Title: Competition of Navtemadlin probe 2 labelling by excess Navtemadlin in human SJSA-1 cells

SJSA-1 osteosarcoma cells, which carry wild-type p53 and amplified MDM2, were treated with a second photoaffinity probe based on the MDM2 inhibitor Navtemadlin. The probe was given either alone or with an excess of unmodified Navtemadlin. After UV crosslinking, probe-tagged proteins were clicked to biotin and pulled down, so proteins labelled less in the presence of the parent drug are candidates for specific binding.

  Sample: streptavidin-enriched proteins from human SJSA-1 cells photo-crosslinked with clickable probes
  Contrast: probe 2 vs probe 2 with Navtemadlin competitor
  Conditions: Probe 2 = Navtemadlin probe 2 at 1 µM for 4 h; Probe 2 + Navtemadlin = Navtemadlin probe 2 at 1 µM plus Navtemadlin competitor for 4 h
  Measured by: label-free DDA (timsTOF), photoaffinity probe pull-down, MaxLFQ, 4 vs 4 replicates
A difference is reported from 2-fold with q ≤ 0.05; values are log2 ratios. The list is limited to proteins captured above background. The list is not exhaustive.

Of 1826 proteins compared, 2 were higher and none lower in “Probe 2” than in “Probe 2 + Navtemadlin”.

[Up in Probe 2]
Gene name,Protein,Log2 fold change,Consistent replicates
MDM2,E3 ubiquitin-protein ligase Mdm2,+2.4,4/4
SMARCE1,SWI/SNF-related matrix-associated actin-dependent regulator of chromatin subfamily E member 1,+1.1,4/4

MDM2 shows the largest drop in labelling under competition, consistent with it being the primary target of Navtemadlin. SMARCE1, a SWI/SNF chromatin-remodelling subunit, is also modestly competed. It was not a consistent hit across probe designs or cell lines, so it is a weaker candidate.